**Drosophila melanogaster 26S proteasome non-ATPase regulatory subunit 11 (Rpn6)**

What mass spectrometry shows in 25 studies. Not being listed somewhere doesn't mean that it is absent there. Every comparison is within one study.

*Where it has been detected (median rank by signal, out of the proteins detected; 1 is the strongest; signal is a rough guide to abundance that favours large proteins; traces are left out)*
- preblastoderm embryo extract  #80 of 2500 (1 study)
- embryo  #150 of 1600 (1 study)
- S2R+ cells  #360 of 4200 (1 study)
- prepupa  #520 of 6900 (1 study)
- testis  #480 of 5700 (1 study)
- S2 cells (Drosophila melanogaster with Cricket paralysis virus)  #240 of 1400 (1 study)
- S2 cells  #240 of 1400 (1 study)
- trachea  #220 of 700 (1 study)
- midgut  #460 of 1900 (2 studies, 450 to 460)
- larva  #770 of 5100 (2 studies, 750 to 790)
- flight muscle  #520 of 2200 (1 study)
- head  #960 of 4600 (4 studies, 210 to 1200)
- male accessory gland  #640 of 1500 (1 study)
- female reproductive tract  #720 of 1700 (1 study)
- whole body  #1000 of 3100 (3 studies, 430 to 1200)

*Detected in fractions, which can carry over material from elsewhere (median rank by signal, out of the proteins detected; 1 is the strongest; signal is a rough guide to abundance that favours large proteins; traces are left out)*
- L2-4 cells, cytoplasm  #250 of 3300 (1 study)
- L2-4 cells, membranes  #380 of 3900 (1 study)
- ovarian somatic cells, chromatin  #170 of 690 (1 study)
- brain, mitochondria  #320 of 2000 (1 study)
- L2-4 cells, soluble nuclear extract  #490 of 3800 (1 study)
- L2-4 cells, chromatin  #550 of 3400 (1 study)
- L2-4 cells, final pellet  #970 of 3300 (1 study)
- S2 cells, lipid droplets  #1200 of 4100 (1 study)

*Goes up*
- P. entomophila infection (6 h) vs uninfected, in dissected guts of adult male Drosophila melanogaster: 1.6-fold (n=5)
- P. entomophila infection (16 h) vs uninfected, in dissected guts of adult male Drosophila melanogaster: 1.7-fold (n=5)
- P. entomophila infection (16 h) vs uninfected, in dissected guts of adult female Drosophila melanogaster: 1.6-fold (n=5)
- salm knockdown vs wild type, in indirect flight muscles of adult Drosophila melanogaster: 1.9-fold (n=2)

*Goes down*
- heterozygous dilp1 mutation vs mtDNA mutator alone, in whole third instar Drosophila melanogaster larvae: 1.5-fold (n=4)

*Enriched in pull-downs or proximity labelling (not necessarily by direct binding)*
- anti-dCoREST pull-down vs IgG control, in anti-dCoREST pull-downs from nuclear extracts of Drosophila melanogaster S2 cells: 5.9-fold (n=4)
- hangover-GFP anti-GFP IP vs untagged control anti-GFP IP, in nuclear extracts of Drosophila S2 cells: 4-fold (n=3)